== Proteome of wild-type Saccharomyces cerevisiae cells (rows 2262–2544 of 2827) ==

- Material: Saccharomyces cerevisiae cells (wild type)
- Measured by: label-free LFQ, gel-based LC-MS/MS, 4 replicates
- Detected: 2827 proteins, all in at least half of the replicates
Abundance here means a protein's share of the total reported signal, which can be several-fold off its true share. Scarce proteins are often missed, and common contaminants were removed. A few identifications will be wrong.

- MRPS28 – Small ribosomal subunit protein uS15m [P21771]  9.3 ppm
- TOA2 – Transcription initiation factor IIA subunit 2 [P32774]  9.2 ppm
- DNF2 – Phospholipid-transporting ATPase DNF2 [Q12675]  9.2 ppm
- SOL1 – 6-phosphogluconolactonase-like protein 1 [P50278]  9.2 ppm
- IMG2 – Large ribosomal subunit protein mL49 [P25642]  9.2 ppm, found in 3 of 4
- SMB1 – Small nuclear ribonucleoprotein-associated protein B [P40018]  9.2 ppm
- NYV1 – Vacuolar v-SNARE NYV1 [Q12255]  9.2 ppm
- SEC22 – Protein transport protein SEC22 [P22214]  9.2 ppm
- SPT8 – SAGA complex subunit SPT8 [P38915]  9.2 ppm
- ENA1/ENA2/ENA5 – Sodium/potassium exporting P-type ATPase 1 [P13587]  9.1 ppm
- NUP120 – Nucleoporin NUP120 [P35729]  9.1 ppm
- MCD1 – Sister chromatid cohesion protein 1 [Q12158]  9.1 ppm
- SYT1 – Arf guanine nucleotide exchange factor SYT1 [Q06836]  9 ppm
- SSL1 – General transcription and DNA repair factor IIH subunit SSL1 [Q04673]  9 ppm
- RTT101 – Cullin-8 [P47050]  9 ppm, found in 2 of 4
- SPT4 – Transcription elongation factor SPT4 [P32914]  9 ppm
- CLA4 – Serine/threonine-protein kinase CLA4 [P48562]  9 ppm
- SEC3 – Exocyst complex component SEC3 [P33332]  9 ppm
- MRPL11 – Large ribosomal subunit protein uL10m [P36521]  9 ppm
- CSC1 – Calcium permeable stress-gated cation channel 1 [Q06538]  9 ppm
- NHP10 – Non-histone protein 10 [Q03435]  8.9 ppm, found in 3 of 4
- SAD1 – Pre-mRNA-splicing factor SAD1 [P43589]  8.9 ppm
- ATG33 – Autophagy-related protein 33 [Q06485]  8.9 ppm
- RNH201 – Ribonuclease H2 subunit A [P53942]  8.8 ppm
- TRS31 – Trafficking protein particle complex subunit 31 [Q03337]  8.8 ppm, found in 3 of 4
- TFB1 – General transcription and DNA repair factor IIH subunit TFB1 [P32776]  8.7 ppm
- DOS2 – Protein DOS2 [P54858]  8.7 ppm
- TDA1 – Serine/threonine-protein kinase TDA1 [Q03533]  8.7 ppm
- IES2 – Ino eighty subunit 2 [P40154]  8.7 ppm
- TGL3 – Triacylglycerol lipase 3 [P40308]  8.7 ppm, found in 3 of 4
- MUD2 – Splicing factor MUD2 [P36084]  8.7 ppm
- TIP41 – Type 2A phosphatase activator TIP41 [Q12199]  8.7 ppm, found in 3 of 4
- SIW14 – Inositol diphosphatase SIW14 [P53965]  8.7 ppm
- SMD3 – Small nuclear ribonucleoprotein Sm D3 [P43321]  8.6 ppm, found in 3 of 4
- FSH2 – Family of serine hydrolases 2 [Q05015]  8.6 ppm
- IGO1 – mRNA stability protein IGO1 [P53897]  8.6 ppm
- TAF1 – Transcription initiation factor TFIID subunit 1 [P46677]  8.6 ppm
- GCG1 – Glutathione-specific gamma-glutamylcyclotransferase [P32656]  8.5 ppm, found in 3 of 4
- SRB6 – Mediator of RNA polymerase II transcription subunit 22 [P32570]  8.5 ppm
- MAD2 – Mitotic spindle checkpoint component MAD2 [P40958]  8.5 ppm, found in 3 of 4
- STT4 – Phosphatidylinositol 4-kinase STT4 [P37297]  8.5 ppm, found in 3 of 4
- TSR2 – Pre-rRNA-processing protein TSR2 [Q06672]  8.5 ppm, found in 3 of 4
- VID22 – Vacuolar import and degradation protein 22 [Q05934]  8.5 ppm
- GDB1 – Glycogen debranching enzyme [Q06625]  8.5 ppm
- VPS9 – Vacuolar protein sorting-associated protein 9 [P54787]  8.4 ppm
- MRPL15 – Large ribosomal subunit protein mL57 [P36523]  8.4 ppm
- LEO1 – RNA polymerase-associated protein LEO1 [P38439]  8.4 ppm
- APT2 – Adenine phosphoribosyltransferase 2 [P36973]  8.4 ppm, found in 3 of 4
- CDD1 – Cytidine deaminase [Q06549]  8.4 ppm
- TAF11 – Transcription initiation factor TFIID subunit 11 [Q04226]  8.4 ppm, found in 3 of 4
- COX12 – Cytochrome c oxidase subunit 12, mitochondrial [Q01519]  8.4 ppm, found in 3 of 4
- YGL159W – Uncharacterized protein YGL159W [P53110]  8.3 ppm, found in 3 of 4
- TAP42 – Type 2A phosphatase-associated protein 42 [Q04372]  8.3 ppm
- PDP3 – NuA3 HAT complex component PDP3 [Q06188]  8.3 ppm
- MAK3 – N-alpha-acetyltransferase 30 [Q03503]  8.2 ppm
- YML119W – Uncharacterized protein YML119W [Q03208]  8.2 ppm
- VAC14 – Vacuole morphology and inheritance protein 14 [Q06708]  8.2 ppm
- MYO4 – Myosin-4 [P32492]  8.2 ppm
- TRM13 – tRNA:m(4)X modification enzyme TRM13 [Q12383]  8.2 ppm
- NTE1 – Lysophospholipase NTE1 [Q04958]  8.2 ppm
- RSM18 – Small ribosomal subunit protein bS18m [P40033]  8.1 ppm, found in 3 of 4
- ENT1 – Epsin-1 [Q12518]  8.1 ppm
- YMR130W – Uncharacterized protein YMR130W [Q04223]  8.1 ppm, found in 3 of 4
- GYP5 – GTPase-activating protein GYP5 [Q12344]  8.1 ppm
- BOL2 – BolA-like protein 2 [P53082]  8 ppm
- RTT102 – Regulator of Ty1 transposition protein 102 [P53330]  8 ppm
- BNA7 – Kynurenine formamidase [Q04066]  8 ppm
- RPL15B – Large ribosomal subunit protein eL15B [P54780]  8 ppm, found in 3 of 4
- VHC1 – Vacuolar cation-chloride cotransporter 1 [P38329]  8 ppm, found in 3 of 4
- CYC7 – Cytochrome c isoform 2 [P00045]  7.9 ppm, found in 3 of 4
- RPO41 – DNA-directed RNA polymerase, mitochondrial [P13433]  7.9 ppm, found in 3 of 4
- KEX2 – Kexin [P13134]  7.9 ppm
- PXR1 – Protein PXR1 [P53335]  7.9 ppm
- HCS1 – DNA polymerase alpha-associated DNA helicase A [P34243]  7.9 ppm, found in 3 of 4
- GLE1 – mRNA export factor GLE1 [Q12315]  7.9 ppm
- GFD1 – mRNA transport factor GFD1 [Q04839]  7.9 ppm
- TAO3 – Cell morphogenesis protein PAG1 [P40468]  7.9 ppm, found in 3 of 4
- SCJ1 – DnaJ-related protein SCJ1 [P25303]  7.9 ppm
- BUD3 – Bud site selection protein 3 [P25558]  7.8 ppm
- FAP1 – FKBP12-associated protein 1 [P53971]  7.8 ppm, found in 3 of 4
- ATP16 – ATP synthase subunit delta, mitochondrial [Q12165]  7.8 ppm, found in 2 of 4
- EDC1 – Enhancer of mRNA-decapping protein 1 [P53080]  7.8 ppm
- SPC19 – DASH complex subunit SPC19 [Q03954]  7.8 ppm
- PRP40 – Pre-mRNA-processing protein PRP40 [P33203]  7.8 ppm
- GCN5 – Histone acetyltransferase GCN5 [Q03330]  7.8 ppm
- SDH3 – Succinate dehydrogenase [ubiquinone] cytochrome b subunit, mitochondrial [P33421]  7.8 ppm
- ERV1 – Mitochondrial FAD-linked sulfhydryl oxidase ERV1 [P27882]  7.7 ppm
- TFC7 – Transcription factor tau 55 kDa subunit [Q12415]  7.7 ppm
- CAK1 – Serine/threonine-protein kinase CAK1 [P43568]  7.7 ppm
- DAD2 – DASH complex subunit DAD2 [P36162]  7.7 ppm
- YHR045W – Putative uncharacterized protein YHR045W [P38775]  7.7 ppm, found in 3 of 4
- GND2 – 6-phosphogluconate dehydrogenase, decarboxylating 2 [P53319]  7.7 ppm
- HSH155 – U2 snRNP component HSH155 [P49955]  7.6 ppm
- LSM8 – LSM2-LSM8 complex subunit LSM8 [P47093]  7.6 ppm, found in 3 of 4
- PPN1 – Endopolyphosphatase [Q04119]  7.6 ppm, found in 3 of 4
- DIP5 – Dicarboxylic amino acid permease [P53388]  7.6 ppm
- JJJ1 – J protein JJJ1 [P53863]  7.6 ppm
- SEC1 – Protein transport protein SEC1 [P30619]  7.5 ppm
- ORC4 – Origin recognition complex subunit 4 [P54791]  7.5 ppm
- TMN2 – Transmembrane 9 superfamily member 2 [Q04562]  7.5 ppm
- TOR2 – Serine/threonine-protein kinase TOR2 [P32600]  7.5 ppm, found in 3 of 4
- PPM2 – tRNA wybutosine-synthesizing protein 4 [Q08282]  7.5 ppm
- SWC4 – SWR1-complex protein 4 [P53201]  7.5 ppm, found in 3 of 4
- ESL1 – EST/SMG-like protein 1 [P40456]  7.5 ppm
- PRP21 – Pre-mRNA-splicing factor PRP21 [P32524]  7.5 ppm
- RGP1 – Guanine nucleotide exchange factor subunit RGP1 [P16664]  7.5 ppm
- REF2 – RNA end formation protein 2 [P42073]  7.4 ppm
- KIN1 – Serine/threonine protein kinase KIN1 [P13185]  7.4 ppm
- ANB1 – Eukaryotic translation initiation factor 5A-2 [P19211]  7.4 ppm
- TFB6 – General transcription and DNA repair factor IIH subunit TFB6 [Q08816]  7.3 ppm, found in 3 of 4
- BCD1 – Box C/D snoRNA protein 1 [P38772]  7.3 ppm
- PRP6 – Pre-mRNA-splicing factor 6 [P19735]  7.3 ppm, found in 3 of 4
- CNB1 – Calcineurin subunit B [P25296]  7.2 ppm
- BNI4 – Protein BNI4 [P53858]  7.2 ppm, found in 3 of 4
- MRPL40 – Large ribosomal subunit protein uL24m [P36534]  7.2 ppm
- SNU23 – 23 kDa U4/U6.U5 small nuclear ribonucleoprotein component [Q12368]  7.2 ppm
- URK1 – Uridine kinase [P27515]  7.2 ppm
- MET13 – Methylenetetrahydrofolate reductase 2 [P53128]  7.2 ppm
- CCL1 – Cyclin CCL1 [P37366]  7.2 ppm
- ELO1 – Fatty acid elongase 1 [P39540]  7.2 ppm
- CDC50 – Phospholipid-transporting ATPase accessory subunit CDC50 [P25656]  7.2 ppm
- NHP6A – Non-histone chromosomal protein 6A [P11632]  7.2 ppm
- KAP114 – Importin subunit beta-5 [P53067]  7.1 ppm
- RSE1 – Pre-mRNA-splicing factor RSE1 [Q04693]  7.1 ppm
- RTC5 – Restriction of telomere capping protein 5 [Q12108]  7.1 ppm, found in 3 of 4
- MUD1 – U1 small nuclear ribonucleoprotein A [P32605]  7.1 ppm
- THI7 – Thiamine transporter [Q05998]  7.1 ppm
- MPD1 – Protein disulfide-isomerase MPD1 [Q12404]  7 ppm
- SWI4 – Regulatory protein SWI4 [P25302]  7 ppm, found in 2 of 4
- FAR8 – Factor arrest protein 8 [Q05040]  7 ppm
- PRP11 – Pre-mRNA-splicing factor PRP11 [Q07350]  7 ppm
- PDE2 – 3',5'-cyclic-nucleotide phosphodiesterase 2 [P06776]  7 ppm
- ENB1 – Siderophore iron transporter ENB1 [Q08299]  6.9 ppm
- MED8 – Mediator of RNA polymerase II transcription subunit 8 [P38304]  6.9 ppm, found in 3 of 4
- YBP1 – YAP1-binding protein 1 [P38315]  6.9 ppm
- AIF1 – Apoptosis-inducing factor 1 [P52923]  6.9 ppm
- SCM4 – Protein SCM4 [P32564]  6.9 ppm
- PXP1 – 2-hydroxyacyl-CoA lyase [P39994]  6.9 ppm
- AIM46 – Altered inheritance of mitochondria protein 46, mitochondrial [P38885]  6.8 ppm
- YIH1 – Protein IMPACT homolog [P25637]  6.8 ppm, found in 3 of 4
- HSP150 – Cell wall mannoprotein HSP150 [P32478]  6.8 ppm, found in 3 of 4
- AIM10 – Probable proline--tRNA ligase, mitochondrial [P39965]  6.8 ppm
- MTR2 – mRNA transport regulator MTR2 [P34232]  6.8 ppm, found in 3 of 4
- YCL012C – UPF0357 protein YCL012C [Q8J0M4]  6.8 ppm, found in 3 of 4
- OCA5 – Oxidant-induced cell-cycle arrest protein 5 [P38738]  6.8 ppm
- AFG3 – Mitochondrial inner membrane m-AAA protease component YTA10 [P39925]  6.8 ppm
- CBF2 – Centromere DNA-binding protein complex CBF3 subunit A [P32504]  6.8 ppm
- NEO1 – Phospholipid-transporting ATPase NEO1 [P40527]  6.7 ppm
- PDC2 – Protein PDC2 [P32896]  6.7 ppm
- LTO1 – Protein LTO1 [P53846]  6.7 ppm, found in 3 of 4
- WTM2 – Transcriptional modulator WTM2 [Q12206]  6.7 ppm
- BUL2 – Ubiquitin ligase-binding protein BUL2 [Q03758]  6.7 ppm, found in 3 of 4
- NMD2 – Nonsense-mediated mRNA decay protein 2 [P38798]  6.7 ppm, found in 3 of 4
- CIA1 – Cytosolic iron-sulfur protein assembly protein 1 [Q05583]  6.7 ppm, found in 3 of 4
- IKI1 – Elongator complex protein 5 [P38874]  6.7 ppm, found in 3 of 4
- ERG28 – Ergosterol biosynthetic protein 28 [P40030]  6.7 ppm, found in 2 of 4
- MSY1 – Tyrosine--tRNA ligase, mitochondrial [P48527]  6.6 ppm
- GDE1 – Glycerophosphocholine phosphodiesterase GDE1 [Q02979]  6.6 ppm
- NNF2 – Protein NNF2 [P53253]  6.6 ppm
- VPS33 – Vacuolar protein sorting-associated protein 33 [P20795]  6.6 ppm
- KIN2 – Serine/threonine-protein kinase KIN2 [P13186]  6.6 ppm
- HAA1 – Transcriptional activator HAA1 [Q12753]  6.6 ppm, found in 3 of 4
- SNF5 – SWI/SNF chromatin-remodeling complex subunit SNF5 [P18480]  6.6 ppm, found in 3 of 4
- UTP23 – rRNA-processing protein UTP23 [Q12339]  6.6 ppm
- PAP2 – Poly(A) RNA polymerase protein 2 [P53632]  6.6 ppm, found in 3 of 4
- RXT3 – Transcriptional regulatory protein RXT3 [Q07458]  6.6 ppm, found in 3 of 4
- GYL1 – Probable GTPase-activating protein GYL1 [Q04322]  6.6 ppm
- SAM3 – S-adenosylmethionine permease SAM3 [Q08986]  6.5 ppm
- MAK10 – N-alpha-acetyltransferase 35, NatC auxiliary subunit [Q02197]  6.5 ppm
- STR2 – Cystathionine gamma-synthase [P47164]  6.5 ppm
- COQ6 – Ubiquinone biosynthesis monooxygenase COQ6, mitochondrial [P53318]  6.5 ppm
- ISW2 – ISWI chromatin-remodeling complex ATPase ISW2 [Q08773]  6.5 ppm
- POC4 – Proteasome chaperone 4 [Q12245]  6.5 ppm
- APN1 – Apurinic-apyrimidinic endonuclease 1 [P22936]  6.4 ppm
- PMT3 – Dolichyl-phosphate-mannose--protein mannosyltransferase 3 [P47190]  6.4 ppm, found in 3 of 4
- RSM25 – Small ribosomal subunit protein mS23 [P40496]  6.4 ppm, found in 3 of 4
- PAN2 – PAN2-PAN3 deadenylation complex catalytic subunit PAN2 [P53010]  6.4 ppm
- SKN7 – Transcription factor SKN7 [P38889]  6.4 ppm
- MSI1 – Histone-binding protein MSI1 [P13712]  6.4 ppm
- PIH1 – Protein interacting with Hsp90 1 [P38768]  6.4 ppm
- OPI1 – Transcriptional repressor OPI1 [P21957]  6.4 ppm
- SPT2 – Protein SPT2 [P06843]  6.4 ppm
- FLC2 – Flavin carrier protein 2 [P39719]  6.3 ppm
- RAD52 – DNA repair and recombination protein RAD52 [P06778]  6.3 ppm
- RPH1 – DNA damage-responsive transcriptional repressor RPH1 [P39956]  6.3 ppm
- COX15 – Heme A synthase COX15 [P40086]  6.3 ppm, found in 3 of 4
- GPM2 – Phosphoglycerate mutase 2 [Q12008]  6.3 ppm, found in 3 of 4
- SYF2 – Pre-mRNA-splicing factor SYF2 [P53277]  6.3 ppm
- HLJ1 – Protein HLJ1 [P48353]  6.3 ppm
- PEP8 – Carboxypeptidase Y-deficient protein 8 [P40335]  6.2 ppm
- MDL1 – ATP-dependent permease MDL1, mitochondrial [P33310]  6.2 ppm
- RTP1 – RNA polymerase II assembly factor RTP1 [Q12751]  6.2 ppm
- CYR1 – Adenylate cyclase [P08678]  6.2 ppm
- RRT2 – Diphthine methyltransferase [P38332]  6.2 ppm
- COS8/COS1/COS5/… – Protein COS8 [P38723]  6.2 ppm, found in 3 of 4
- GAS5 – 1,3-beta-glucanosyltransferase GAS5 [Q08193]  6.2 ppm
- NBP2 – NAP1-binding protein 2 [Q12163]  6.2 ppm, found in 2 of 4
- VNX1 – Low affinity vacuolar monovalent cation/H(+) antiporter [P42839]  6.1 ppm
- YIP5 – Protein YIP5 [P53108]  6.1 ppm, found in 3 of 4
- HRT3 – F-box protein HRT3 [Q12347]  6.1 ppm
- STV1 – V-type proton ATPase subunit a, Golgi isoform [P37296]  6.1 ppm, found in 3 of 4
- TUB4 – Tubulin gamma chain [P53378]  6.1 ppm
- GUP1 – Membrane-bound O-acyltransferase GUP1 [P53154]  6.1 ppm
- MRX12 – MIOREX complex component 12 [P47084]  6.1 ppm
- PDE1 – 3',5'-cyclic-nucleotide phosphodiesterase 1 [P22434]  6 ppm, found in 3 of 4
- ATP10 – Mitochondrial ATPase complex subunit ATP10 [P18496]  6 ppm
- LIP5 – Lipoyl synthase, mitochondrial [P32875]  6 ppm, found in 3 of 4
- CTT1 – Catalase T [P06115]  6 ppm, found in 3 of 4
- CUE3 – RQC trigger complex subunit CUE3 [P53137]  6 ppm, found in 3 of 4
- KOG1 – Target of rapamycin complex 1 subunit KOG1 [P38873]  6 ppm, found in 3 of 4
- VPS75 – Vacuolar protein sorting-associated protein 75 [P53853]  6 ppm
- YLF2 – Obg-like ATPase homolog [P38746]  6 ppm
- BUD6 – Bud site selection protein 6 [P41697]  6 ppm
- MZM1 – Mitochondrial zinc maintenance protein 1, mitochondrial [Q03429]  6 ppm
- PCL6 – PHO85 cyclin-6 [P40038]  5.9 ppm
- RUB1 – NEDD8-like protein RUB1 [Q03919]  5.9 ppm, found in 3 of 4
- THP3 – Protein THP3 [Q12049]  5.9 ppm
- YHL017W – Uncharacterized membrane protein YHL071W [P38745]  5.9 ppm
- JSN1 – Protein JSN1 [P47135]  5.9 ppm
- CYK3 – Cytokinesis protein 3 [Q07533]  5.9 ppm
- PXP2 – Peroxisomal protein 2 [P47148]  5.9 ppm, found in 2 of 4
- TEX1 – Protein TEX1 [P53851]  5.8 ppm
- FMP10 – Uncharacterized mitochondrial membrane protein FMP10 [P40098]  5.8 ppm, found in 3 of 4
- RNH202 – Ribonuclease H2 subunit B [Q05635]  5.8 ppm
- ANR2 – Uncharacterized protein ANR2 [P36090]  5.8 ppm
- SUN4 – Probable secreted beta-glucosidase SUN4 [P53616]  5.8 ppm
- BPT1 – Bile pigment transporter 1 [P14772]  5.8 ppm
- ARP6 – Actin-like protein ARP6 [Q12509]  5.7 ppm
- RNY1 – Ribonuclease T2-like [Q02933]  5.7 ppm
- POF1 – Nicotinamide mononucleotide adenylyltransferase [P25576]  5.7 ppm
- BEM4 – GTPase-GDP dissociation stimulator BEM4 [P39011]  5.7 ppm
- MLS1 – Malate synthase 1 [P30952]  5.7 ppm
- PXL1 – Paxillin-like protein 1 [P36166]  5.7 ppm, found in 3 of 4
- PHM8 – Phosphate metabolism protein 8 [P40025]  5.7 ppm, found in 3 of 4
- SLF1 – Protein SLF1 [Q12034]  5.7 ppm, found in 2 of 4
- CSA1 – CDC5 pindle pole body anchor protein 1 [Q06616]  5.7 ppm, found in 3 of 4
- CUE5 – Ubiquitin-binding protein CUE5 [Q08412]  5.7 ppm, found in 2 of 4
- BUD16 – Putative pyridoxal kinase BUD16 [P39988]  5.7 ppm, found in 3 of 4
- AKL1 – Serine/threonine-protein kinase AKL1 [P38080]  5.7 ppm
- TSR3 – 18S rRNA aminocarboxypropyltransferase [Q12094]  5.6 ppm, found in 2 of 4
- ERP3 – Protein ERP3 [Q12403]  5.6 ppm
- RBS1 – RNA-binding suppressor of PAS kinase protein 1 [Q05672]  5.6 ppm
- YBR220C – Uncharacterized membrane protein YBR220C [P38318]  5.6 ppm, found in 3 of 4
- SAM35 – Sorting assembly machinery 35 kDa subunit [P14693]  5.6 ppm, found in 3 of 4
- TGL4 – Triacylglycerol lipase 4 [P36165]  5.6 ppm, found in 3 of 4
- ASI3 – Probable ERAD-associated E3 ubiquitin-protein ligase ASI1 [P53983]  5.6 ppm, found in 3 of 4
- ENV10 – SRP-independent targeting protein 2 [Q99382]  5.6 ppm
- NUP42 – Nucleoporin NUP42 [P49686]  5.6 ppm
- CDC123 – Translation initiation factor eIF2 assembly protein [Q05791]  5.6 ppm
- YGL140C – Uncharacterized membrane protein YGL140C [P53120]  5.6 ppm, found in 3 of 4
- WWM1 – WW domain-containing protein WWM1 [P43582]  5.5 ppm, found in 2 of 4
- CHS2 – Chitin synthase 2 [P14180]  5.5 ppm
- SPB4 – ATP-dependent rRNA helicase SPB4 [P25808]  5.5 ppm
- DPB3 – DNA polymerase epsilon subunit C [P27344]  5.5 ppm
- SET3 – SET domain-containing protein 3 [P36124]  5.5 ppm, found in 3 of 4
- MRP2 – Small ribosomal subunit protein uS14m [P10663]  5.5 ppm
- FRQ1 – Calcium-binding protein NCS-1 [Q06389]  5.5 ppm, found in 3 of 4
- CFD1 – Cytosolic Fe-S cluster assembly factor CFD1 [P40558]  5.5 ppm
- NCA2 – Nuclear control of ATPase protein 2 [Q12374]  5.5 ppm, found in 3 of 4
- YBP2 – YAP1-binding protein 2 [P53169]  5.5 ppm
- FYV7 – rRNA-processing protein FYV7 [Q12247]  5.5 ppm
- AIR1 – Protein AIR1 [P40507]  5.4 ppm
- ATG18 – Autophagy-related protein 18 [P43601]  5.4 ppm, found in 3 of 4
- CDC14 – Tyrosine-protein phosphatase CDC14 [Q00684]  5.4 ppm
- HSF1 – Heat shock transcription factor [P10961]  5.4 ppm, found in 3 of 4
- EPT1 – Choline/ethanolaminephosphotransferase 1 [P22140]  5.4 ppm
- YDR109C – D-ribulokinase YDR109C [Q04585]  5.4 ppm
- WHI4 – Protein WHI4 [Q07655]  5.4 ppm
- ATP12 – Protein ATP12, mitochondrial [P22135]  5.3 ppm
- SMY1 – Kinesin-related protein SMY1 [P32364]  5.3 ppm, found in 3 of 4
- KEI1 – Inositol phosphorylceramide synthase regulatory subunit KEI1 [Q06346]  5.3 ppm
- MRP10 – Small ribosomal subunit protein mS37 [O75012]  5.3 ppm
- POL31 – DNA polymerase delta small subunit [P46957]  5.3 ppm
- LSO2 – Protein LSO2 [Q3E772]  5.3 ppm, found in 3 of 4
- YMR124W – Uncharacterized protein YMR124W [P39523]  5.3 ppm, found in 3 of 4
- SCY1 – Protein kinase-like protein SCY1 [P53009]  5.2 ppm
- TIM8 – Mitochondrial import inner membrane translocase subunit TIM8 [P57744]  5.2 ppm, found in 3 of 4
- GRS2 – Glycine--tRNA ligase 2 [Q06817]  5.2 ppm, found in 3 of 4
- TY1B-PR3 – Transposon Ty1-PR3 Gag-Pol polyprotein [P0C2J1]  5.2 ppm
- COX11 – Cytochrome c oxidase assembly protein COX11, mitochondrial [P19516]  5.2 ppm
- YRF1-6/YIL177C/YJL225C/… – Y' element ATP-dependent helicase protein 1 copy 6 [P53819]  5.2 ppm
- MSW1 – Tryptophan--tRNA ligase, mitochondrial [P04803]  5.2 ppm
- LOT6 – NAD(P)H-dependent FMN reductase LOT6 [Q07923]  5.2 ppm